# CG4829, isoform D (CG4829-RA), Drosophila melanogaster [A8JV25]

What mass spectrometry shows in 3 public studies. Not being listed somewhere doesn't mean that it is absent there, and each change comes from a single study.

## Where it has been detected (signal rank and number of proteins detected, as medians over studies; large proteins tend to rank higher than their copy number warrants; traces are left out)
head — no. 760 of 5300 (1 study)
S2R+ cells — no. 2600 of 4200 (1 study)

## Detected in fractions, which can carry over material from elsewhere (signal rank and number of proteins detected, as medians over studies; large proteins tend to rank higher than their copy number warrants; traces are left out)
L2-4 cells, membranes — no. 940 of 3900 (1 study)

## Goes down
Virilizer knockdown vs lacZ control knockdown, in Drosophila S2R+ cells: 2.1-fold (n=4)